**Zinc finger and BTB domain-containing protein 6 (ZBTB6), Homo sapiens [Q15916]**

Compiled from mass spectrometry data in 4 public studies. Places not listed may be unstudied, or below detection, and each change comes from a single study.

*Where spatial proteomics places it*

• nucleus | NCI-H1568 cells, NCI-H1975 cells, NCI-H2009 cells

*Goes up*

• elesclomol with CuCl2 vs vehicle (DMSO), in human HT-1080 fibrosarcoma cells: 1.6× (n=3)
• day 60 vs day 5 of maturation, cTnC D65A mutant, in human iPSC-derived cardiomyocytes: 2.1× (n=3)

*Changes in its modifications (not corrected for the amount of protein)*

• S202 phosphorylation (Q15916): 4 days vs 0 min of differentiation, in human pluripotent stem cells differentiating into cerebral organoids: 1.4× higher (n=4)